## Bis(5'-nucleosyl)-tetraphosphatase [asymmetrical] (Datp), Drosophila melanogaster

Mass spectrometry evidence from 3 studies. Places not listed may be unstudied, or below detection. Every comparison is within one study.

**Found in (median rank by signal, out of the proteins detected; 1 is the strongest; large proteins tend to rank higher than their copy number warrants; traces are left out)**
* prepupa	no. 1900 of 6900 (1 study)
* larva	no. 2000 of 5100 (2 studies, 1900 to 2000)
* testis	no. 2600 of 5700 (1 study)